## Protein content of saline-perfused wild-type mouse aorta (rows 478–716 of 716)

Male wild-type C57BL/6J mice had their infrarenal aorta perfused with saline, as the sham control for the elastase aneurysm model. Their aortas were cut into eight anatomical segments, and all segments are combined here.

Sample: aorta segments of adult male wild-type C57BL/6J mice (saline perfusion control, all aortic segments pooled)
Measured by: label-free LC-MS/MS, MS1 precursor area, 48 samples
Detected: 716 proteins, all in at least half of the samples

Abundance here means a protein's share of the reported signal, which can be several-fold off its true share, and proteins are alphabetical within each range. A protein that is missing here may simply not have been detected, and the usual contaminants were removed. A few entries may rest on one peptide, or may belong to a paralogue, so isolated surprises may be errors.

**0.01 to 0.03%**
Adh5 [P28474]
Adk [P55264]
Agfg1 [Q8K2K6]
Ahcy [P50247]
Ak2 [Q9WTP6]
Ak3 [Q9WTP7]
Aldh4a1 [Q8CHT0]
Anp32a [O35381]
Anpep [P97449]
Arcn1 [Q5XJY5]
Arhgdib [Q61599]
Atic [Q9CWJ9]
Atl3 [Q91YH5]
Atp1a1 [Q8VDN2]
Atp2a2 [O55143]
Atp5pb [Q9CQQ7]
Bag3 [Q9JLV1]
Bcat2 [O35855]
Bsg [P18572]
C4b [P01029]
Camk2d [E9Q1T1]
Cap2 [Q9CYT6]
Cbx3 [P23198]
Cct8 [P42932]
Cdv3 [Q4VAA2]
Ces1d [Q8VCT4]
Chmp4b [Q9D8B3]
Cltb [Q6IRU5]
Cma1 [A4QPC5]
Cmpk1 [Q9DBP5]
Cnpy2 [Q9QXT0]
Col4a1 [P02463]
Cst3 [P21460]
Cygb [Q9CX80]
Dbnl [Q62418]
Dctn2 [Q99KJ8]
Ddost [O54734]
Ddx39b [Q9Z1N5]
Ddx3x [Q62167]
Dlat [Q8BMF4]
Dmd [P11531]
Dpysl3 [E9PWE8]
Dync1i2 [A2BFF9]
Dynlrb1 [A2AVR9]
Elavl1 [P70372]
Ephx1 [Q9D379]
Eprs1 [Q8CGC7]
G6pdx [Q00612]
Gatd3 [Q9D172]
Gm10108 [G3UWG1]
Gm16477 [L7N202]
Gm20547 [B8JJN0]
Gm6472 [J3QJZ3]
Gnas [Q6R0H7]
H1-5 [P43276]
Hdgf [P51859]
Hibadh [Q99L13]
Hnrnpc [Q9Z204]
Hnrnpf [Q9Z2X1]
Hnrnph1 [Q8C2Q7]
Hsd17b10 [A2AFQ2]
Hspa2 [P17156]
Hspb6 [Q5EBG6]
Itgb3 [O54890]
Itih2 [G3X977]
Kctd12 [Q6WVG3]
Khsrp [Q3U0V1]
Kpnb1 [P70168]
Lamb2 [Q61292]
Lamc1 [F8VQJ3]
Lamp1 [P11438]
Lnpep [Q8C129]
Lrrfip1 [Q3UZ39]
M6pr [P24668]
Manf [Q9CXI5]
Map1b [P14873]
Mrvi1 [G5E8V5]
Mtap [Q9CQ65]
Mtch2 [Q791V5]
Ndrg1 [Q62433]
Ndrg2 [Q9QYG0]
Ndufa8 [Q9DCJ5]
Ndufa9 [Q9DC69]
Ndufb10 [Q9DCS9]
Ndufb8 [Q9D6J5]
Ndufs1 [Q91VD9]
Ndufv1 [Q91YT0]
Nme1 [P15532]
Npm1 [Q61937]
Nt5c [Q9JM14]
Ostf1 [Q62422]
Pabpc1 [P29341]
Pacsin2 [Q9WVE8]
Pafah1b2 [Q61206]
Pcca [Q91ZA3]
Pdcd6ip [Q9WU78]
Pfkp [Q8C605]
Pgls [Q9CQ60]
Pgm1 [Q9D0F9]
Pgrmc1 [O55022]
Plcd1 [Q8R3B1]
Plec [Q9QXS1]
Plin1 [Q8CGN5]
Por [P37040]
Ppib [P24369]
Ppp1r14a [Q91VC7]
Prdx4 [O08807]
Psmb1 [O09061]
Psmb4 [P99026]
Psmb6 [Q60692]
Psmd2 [Q8VDM4]
Psme1 [P97371]
Ptbp1 [P17225]
Ptges3 [Q9R0Q7]
Purb [O35295]
Pygm [Q9WUB3]
Qdpr [Q8BVI4]
Rab10 [P61027]
Rab11b [P46638]
Rab14 [Q91V41]
Rab7a [P51150]
Ranbp1 [P34022]
Rcn2 [Q8BP92]
Reep5 [G3X8R0]
Rpl12 [P35979]
Rpl13a [E9Q5A0]
Rpl14 [Q9CR57]
Rpl22 [P67984]
Rpl24 [Q8BP67]
Rpl4 [Q9D8E6]
Rpl7 [P14148]
Rpl8 [P62918]
Rps10 [P63325]
Rps27 [Q6ZWU9]
Rps28 [P62858]
Rps3a2 [D3Z6C3]
Rras [P10833]
Rtcb [Q99LF4]
S100a4 [P07091]
Scp2 [P32020]
Sec31a [Q3UPL0]
Sept8 [B1AQZ0]
Serpina3n [G3X8T9]
Sfpq [Q8VIJ6]
Sgce [O70258]
Snrpd3 [P62320]
Snrpf [P62307]
Sntb1 [Q99L88]
Sntb2 [Q61235]
Sorbs1 [E9QNA7]
Sorbs3 [Q9R1Z8]
Sparc [P07214]
Sri [Q6P069]
Srsf2 [Q62093]
St13 [Q99L47]
Syncrip [Q7TMK9]
Synpo [E9Q3E2]
Tardbp [Q921F2]
Tcp1 [P11983]
Thbs1 [Q80YQ1]
Tmed10 [Q9D1D4]
Tmed9 [Q99KF1]
Tmpo [Q61029]
Tnxb [O35452]
Tufm [Q8BFR5]
Ugp2 [Q91ZJ5]
Uso1 [Q9Z1Z0]
Usp5 [P56399]
Utrn [E9Q6R7]
Vtn [P29788]

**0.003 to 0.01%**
Acadsb [Q9DBL1]
Actr1a [P61164]
Adrm1 [Q9JKV1]
Aifm1 [Q9Z0X1]
Anp32e [P97822]
Asph [Q8BSY0]
Atp6v1a [P50516]
Cct4 [P80315]
Cct5 [P80316]
Cd9 [P40240]
Cfi [Q61129]
Chchd3 [Q9CRB9]
Cndp2 [Q9D1A2]
Col4a2 [P08122]
Comt [O88587]
Coq9 [Q8K1Z0]
Cpne1 [Q8C166]
Dars1 [Q922B2]
Dnaja2 [Q9QYJ0]
Erp44 [Q9D1Q6]
Etfdh [Q921G7]
F2 [P19221]
Flnb [Q80X90]
Fmod [P50608]
Fus [P56959]
Glg1 [Q61543]
Glod4 [Q9CPV4]
Gm10020 [E9QAZ2]
Got1 [P05201]
Hnrnph2 [P70333]
Hyou1 [Q9JKR6]
Ifitm3 [Q9CQW9]
Itgav [P43406]
Kank2 [Q8BX02]
Kif5b [Q61768]
Lypla1 [P97823]
Macrod1 [Q922B1]
Maob [Q8BW75]
Map1a [A2ARP8]
Mb [P04247]
Mccc1 [Q99MR8]
Nampt [Q99KQ4]
Ndufa7 [Q9Z1P6]
Ndufs8 [Q8K3J1]
Npnt [Q91V88]
Pccb [Q99MN9]
Phb1 [P67778]
Phpt1 [Q9DAK9]
Ppa1 [Q9D819]
Psmc1 [P62192]
Psmc2 [Q8BVQ9]
Rab1b [Q9D1G1]
Rpl5 [P47962]
Rps14 [P62264]
Sarnp [Q9D1J3]
Sec23a [Q01405]
Slc25a5 [P51881]
Snap23 [Q9D3L3]
Snd1 [Q78PY7]
Snx18 [Q8C788]
Snx3 [Q78ZM0]
Snx6 [Q6P8X1]
Srsf1 [H7BX95]
Stx12 [Q9ER00]
Sun2 [Q8BJS4]
Tns2 [Q8CGB6]
Twf1 [Q91YR1]
Txnrd1 [Q9JMH6]
Vwa5a [Q99KC8]